## DLGAP5, DLG associated protein 5 in Bos taurus

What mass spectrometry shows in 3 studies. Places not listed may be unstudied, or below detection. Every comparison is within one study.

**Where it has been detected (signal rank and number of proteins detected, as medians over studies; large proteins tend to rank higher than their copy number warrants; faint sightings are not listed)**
* oocytes; no. 560 of 840 (1 study)
* 4-6 cell embryo; no. 1100 of 1600 (1 study)

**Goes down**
* conventional differentiation medium vs undifferentiated myoblasts in myoblast medium — primary bovine myoblast lines derived from skeletal muscle and expanded in culture — 2.5× (n=2)